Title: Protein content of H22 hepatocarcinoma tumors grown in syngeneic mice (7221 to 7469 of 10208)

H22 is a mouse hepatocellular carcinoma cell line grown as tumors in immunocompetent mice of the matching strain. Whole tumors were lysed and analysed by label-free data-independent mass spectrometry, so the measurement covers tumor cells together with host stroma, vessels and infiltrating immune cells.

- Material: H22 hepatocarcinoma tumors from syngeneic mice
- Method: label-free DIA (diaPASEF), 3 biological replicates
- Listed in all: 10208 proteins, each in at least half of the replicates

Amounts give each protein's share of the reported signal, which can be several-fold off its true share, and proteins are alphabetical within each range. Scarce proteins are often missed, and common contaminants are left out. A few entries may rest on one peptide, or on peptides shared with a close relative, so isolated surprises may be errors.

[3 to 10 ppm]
Phospholipid-transporting ATPase ABCA3 (Abca3); Acyl-CoA-binding domain-containing protein 7 (Acbd7); 1-aminocyclopropane-1-carboxylate synthase-like protein 1 (Accs); A disintegrin and metalloproteinase with thrombospondin motifs 2 (Adamts2); Adenylate cyclase type 5 (Adcy5); Alpha-2A adrenergic receptor (Adra2a); Zinc finger protein AEBP2 (Aebp2); Allograft inflammatory factor 1-like (Aif1l); A-kinase anchor protein 12 (Akap12); Akirin-2 (Akirin2); Aldehyde dehydrogenase, cytosolic 1 (Aldh1a7); Activating molecule in BECN1-regulated autophagy protein 1 (Ambra1); AMMECR1-like protein (Ammecr1l); Alpha-amylase 1 (Amy1); Archaemetzincin-2 (Amz2); Anaphase-promoting complex subunit 11 (Anapc11); Protein angel homolog 1 (Angel1); Mineralization regulator ANKH (Ankh).
Ankyrin repeat and IBR domain-containing protein 1 (Ankib1); Ankyrin repeat domain-containing protein 13C (Ankrd13c); DNA-(apurinic or apyrimidinic site) endonuclease 2 (Apex2); Aryl hydrocarbon receptor nuclear translocator (Arnt); Ecto-ADP-ribosyltransferase 3 (Art3); ATR-interacting protein (Atrip); UDP-GalNAc:beta-1,3-N-acetylgalactosaminyltransferase 1 (B3galnt1); BAG family molecular chaperone regulator 4 (Bag4); Ubiquitin carboxyl-terminal hydrolase BAP1 (Bap1); BBSome complex member BBS7 (Bbs7); Protein PTHB1 (Bbs9); BEN domain-containing protein 3 (Bend3); Bone morphogenetic protein receptor type-2 (Bmpr2); Zinc finger protein basonuclin-1 (Bnc1); BolA-like protein 3 (Bola3); BPI fold-containing family A member 2 (Bpifa2); Breast cancer metastasis-suppressor 1-like protein (Brms1l); Bromodomain and WD repeat-containing protein 1 (Brwd1).
Complement C1q tumor necrosis factor-related protein 6 (C1qtnf6); Voltage-dependent L-type calcium channel subunit beta-1 (Cacnb1); Cell adhesion molecule 4 (Cadm4); Cytosolic arginine sensor for mTORC1 subunit 2 (Castor2); Caveolin-2 (Cav2); Coiled-coil domain-containing protein 117 (Ccdc117); Coiled-coil domain-containing protein 174 (Ccdc174); Hsp90 co-chaperone Cdc37-like 1 (Cdc37l1); Cyclin-dependent kinase 8 (Cdk8); Chitinase-3-like protein 1 (Chi3l1); Chondroitin sulfate synthase 2 (Chpf); Chondroitin sulfate synthase 1 (Chsy1); CBY1-interacting BAR domain-containing protein 1 (Cibar1); Protein CLEC16A (Clec16a); Circadian locomoter output cycles protein kaput (Clock); 4-hydroxybenzoate polyprenyltransferase, mitochondrial (Coq2); Coronin-2B (Coro2b); Cytochrome c oxidase assembly protein COX18, mitochondrial (Cox18).
Cysteine-rich secretory protein LCCL domain-containing 2 (Crispld2); CREB-regulated transcription coactivator 1 (Crtc1); Casein kinase I isoform gamma-1 (Csnk1g1); Casein kinase I isoform gamma-2 (Csnk1g2); CXXC-type zinc finger protein 4 (Cxxc4); Sterol 26-hydroxylase, mitochondrial (Cyp27a1); Putative pre-mRNA-splicing factor ATP-dependent RNA helicase DHX32 (Dhx32); Probable ATP-dependent RNA helicase DHX40 (Dhx40); Protein diaphanous homolog 3 (Diaph3); Nondiscriminating glutamyl-tRNA synthetase EARS2, mitochondrial (Ears2); Receptor-binding cancer antigen expressed on SiSo cells (Ebag9); Enoyl-CoA hydratase domain-containing protein 2, mitochondrial (Echdc2); Protein-lysine N-methyltransferase EEF2KMT (Eef2kmt); Echinoderm microtubule-associated protein-like 1 (Eml1); Ephrin type-B receptor 2 (Ephb2); DNA excision repair protein ERCC-5 (Ercc5); Electron transfer flavoprotein beta subunit lysine methyltransferase (Etfbkmt); ETS translocation variant 4 (Etv4).
Exostosin-like 3 (Extl3); Fatty acid-binding protein, brain (Fabp7); F-box only protein 11 (Fbxo11); F-BAR and double SH3 domains protein 1 (Fchsd1); Ribitol-5-phosphate transferase FKTN (Fktn); Folliculin-interacting protein 1 (Fnip1); FERM domain-containing protein 4A (Frmd4a); Phospholemman (Fxyd1); UAP56-interacting factor (Fyttd1); Glutamyl-tRNA(Gln) amidotransferase subunit C, mitochondrial (Gatc); Glucose-fructose oxidoreductase domain-containing protein 2 (Gfod2); Vitamin K-dependent gamma-carboxylase (Ggcx); Glutaredoxin-2, mitochondrial (Glrx2); Integral membrane protein GPR180 (Gpr180); G-protein-signaling modulator 2 (Gpsm2); GRAM domain-containing protein 2B (Gramd2b); Gasdermin-E (Gsdme); GTP-binding protein 2 (Gtpbp2).
GTP-binding protein 8 (Gtpbp8); G2 and S phase-expressed protein 1 (Gtse1); Polyamine deacetylase HDAC10 (Hdac10); E3 ISG15--protein ligase Herc6 (Herc6); Protein HID1 (Hid1); Non-histone chromosomal protein HMG-17 (Hmgn2); 4-hydroxy-2-oxoglutarate aldolase, mitochondrial (Hoga1); Hydrocephalus-inducing protein (Hydin); DNA-binding protein inhibitor ID-1 (Id1); Interferon alpha/beta receptor 2 (Ifnar2); Insulin-like growth factor 2 mRNA-binding protein 3 (Igf2bp3); Interleukin-18 (Il18); Inhibitor of growth protein 4 (Ing4); Inositol 1,4,5-triphosphate receptor associated 2 (Irag2); Interferon regulatory factor 8 (Irf8); Integral membrane protein 2C (Itm2c); Protein Jade-1 (Jade1); Tyrosine-protein kinase JAK3 (Jak3).
Histone acetyltransferase KAT6A (Kat6a); BTB/POZ domain-containing protein KCTD20 (Kctd20); Kelch-like protein 25 (Klhl25); Krev interaction trapped protein 1 (Krit1); Lethal(3)malignant brain tumor-like protein 2 (L3mbtl2); Lethal(3)malignant brain tumor-like protein 3 (L3mbtl3); LIM domain kinase 2 (Limk2); Protein lin-37 homolog (Lin37); Lysophosphatidic acid receptor 1 (Lpar1); Lysophospholipid acyltransferase LPCAT4 (Lpcat4); Phosphatidate phosphatase LPIN1 (Lpin1); Low-density lipoprotein receptor-related protein 10 (Lrp10); Volume-regulated anion channel subunit LRRC8B (Lrrc8b); Protein LSM14 homolog B (Lsm14b); Protein LTO1 homolog (Lto1); Lymphocyte antigen 6C2 (Ly6c2); Serine/threonine-protein kinase greatwall (Mastl); Myelin basic protein (Mbp).
Hippocampus abundant transcript-like protein 1 (Mfsd14b); E3 ubiquitin-protein ligase MGRN1 (Mgrn1); Calcium uptake protein 3, mitochondrial (Micu3); MAP kinase-interacting serine/threonine-protein kinase 1 (Mknk1); Collagenase 3 (Mmp13); Mpv17-like protein 2 (Mpv17l2); Myb/SANT-like DNA-binding domain-containing protein 2 (Msantd2); Mitochondrial translation release factor in rescue (Mtrfr); Major urinary protein 3 (Mup3); Myosin-binding protein C, fast-type (Mybpc2); Myc target protein 1 (Myct1); Next to BRCA1 gene 1 protein (Nbr1); Neuronal calcium sensor 1 (Ncs1); Nuclear distribution protein nudE-like 1 (Ndel1); Neurofilament heavy polypeptide (Nefh); Serine/threonine-protein kinase Nek6 (Nek6); NF-kappa-B inhibitor alpha (Nfkbia); Neugrin (Ngrn).
NHS-like protein 1 (Nhsl1); Ninein (Nin); Histone-lysine N-methyltransferase, H3 lysine-36 specific (Nsd1); Endonuclease III-like protein 1 (Nthl1); Obscurin-like protein 1 (Obsl1); Oxysterol-binding protein-related protein 2 (Osbpl2); Putative P2Y purinoceptor 10 (P2ry10); PAXIP1-associated glutamate-rich protein 1A (Pagr1a); Paralemmin-3 (Palm3); Palmdelphin (Palmd); Probable proline--tRNA ligase, mitochondrial (Pars2); PDZ domain-containing protein 11 (Pdzd11); Protein-glucosylgalactosylhydroxylysine glucosidase (Pgghg); PHD finger protein 12 (Phf12); 5-phosphohydroxy-L-lysine phospho-lyase (Phykpl); Phosphatidylinositol N-acetylglucosaminyltransferase subunit H (Pigh); Phosphatidylinositol N-acetylglucosaminyltransferase subunit Q (Pigq); Membrane-associated tyrosine- and threonine-specific cdc2-inhibitory kinase (Pkmyt1).
Plakophilin-2 (Pkp2); Plakophilin-3 (Pkp3); 1-phosphatidylinositol 4,5-bisphosphate phosphodiesterase delta-3 (Plcd3); 1-phosphatidylinositol 4,5-bisphosphate phosphodiesterase epsilon-1 (Plce1); Pleckstrin-2 (Plek2); Pleckstrin homology domain-containing family A member 1 (Plekha1); Patatin-like phospholipase domain-containing protein 7 (Pnpla7); Protein phosphatase 1 regulatory subunit 35 (Ppp1r35); Phosphatidylinositol 3,4,5-trisphosphate-dependent Rac exchanger 1 protein (Prex1); DNA-dependent protein kinase catalytic subunit (Prkdc); Probable peptidyl-tRNA hydrolase (Ptrh1); Uncharacterized protein C3orf38 homolog (Q3TTL0); Glutaredoxin-like protein C5orf63 homolog (Q9CWB7); Cell cycle checkpoint protein RAD17 (Rad17); Rap guanine nucleotide exchange factor 2 (Rapgef2); Retinoic acid receptor alpha (Rara); Retinoic acid receptor gamma (Rarg); RAS protein activator like-3 (Rasal3).
REST corepressor 3 (Rcor3); Arginine-glutamic acid dipeptide repeats protein (Rere); Ral guanine nucleotide dissociation stimulator-like 1 (Rgl1); Rho-related GTP-binding protein RhoF (Rhof); Large ribosomal subunit protein eL39 (Rpl39); Protein associated with UVRAG as autophagy enhancer (Rubcnl); Runt-related transcription factor 1 (Runx1); Suppressor APC domain-containing protein 2 (Sapcd2); Epimerase family protein SDR39U1 (Sdr39u1); Semaphorin-3B (Sema3b); Serpin B10 (Serpinb10); Serpin B5 (Serpinb5); Glia-derived nexin (Serpine2); SH2B adapter protein 2 (Sh2b2); SH3 domain-binding protein 5 (Sh3bp5); E3 ubiquitin-protein ligase SH3RF1 (Sh3rf1); NAD-dependent protein deacetylase sirtuin-3 (Sirt3); SKA complex subunit 1 (Ska1).
Sodium/bile acid cotransporter 7 (Slc10a7); Urea transporter 1 (Slc14a1); Nucleotide sugar transporter SLC35D2 (Slc35d2); Sodium-dependent serotonin transporter (Slc6a4); Sphingomyelin phosphodiesterase (Smpd1); Sorbin and SH3 domain-containing protein 2 (Sorbs2); Son of sevenless homolog 2 (Sos2); Ankyrin repeat domain-containing protein SOWAHC (Sowahc); DNA repair-scaffolding protein (Spidr); 3-oxo-5-alpha-steroid 4-dehydrogenase 1 (Srd5a1); Suppressor of tumorigenicity 14 protein homolog (St14); Serine/threonine-protein kinase 11-interacting protein (Stk11ip); Sushi, von Willebrand factor type A, EGF and pentraxin domain-containing protein 1 (Svep1); Transcription initiation factor TFIID subunit 10 (Taf10); Tubulin-specific chaperone cofactor E-like protein (Tbcel); TATA box-binding protein-like 1 (Tbpl1); Transcription elongation factor A protein-like 9 (Tceal9); TGF-beta receptor type-2 (Tgfbr2).
Trimethylguanosine synthase (Tgs1); TLE family member 5 (Tle5); TM2 domain-containing protein 2 (Tm2d2); Transmembrane protein 102 (Tmem102); Transmembrane protein 176B (Tmem176b); Insulin-like growth factor-binding protein 3 receptor (Tmem219); Transmembrane protein 39B (Tmem39b); Meckelin (Tmem67); Protein O-mannosyl-transferase TMTC4 (Tmtc4); Activated CDC42 kinase 1 (Tnk2); Apoptosis-stimulating of p53 protein 2 (Tp53bp2); Trafficking regulator of GLUT4 1 (Trarg1); Triggering receptor expressed on myeloid cells 3 (Trem3); tRNA selenocysteine 1-associated protein 1 (Trnau1ap); Transient receptor potential cation channel subfamily V member 4 (Trpv4); Tetratricopeptide repeat protein 12 (Ttc12); TELO2-interacting protein 2 (Tti2); Twinkle mtDNA helicase (Twnk).
UBX domain-containing protein 8 (Ubxn8); Unconventional prefoldin RPB5 interactor (Uri1); Ubiquitin carboxyl-terminal hydrolase 53 (Usp53); Wee1-like protein kinase (Wee1); Winged helix repair factor 1 (Whr1); E3 ubiquitin-protein ligase XIAP (Xiap); Xylulose kinase (Xylb); Zinc finger CCCH domain-containing protein 8 (Zc3h8); Zinc finger CCHC-type and RNA-binding motif-containing protein 1 (Zcrb1); Zinc finger E-box-binding homeobox 2 (Zeb2); Zinc finger MIZ domain-containing protein 1 (Zmiz1); Zinc finger protein 281 (Znf281); Zinc finger protein 319 (Znf319); E3 SUMO-protein ligase ZNF451 (Znf451); Zinc finger protein 687 (Znf687).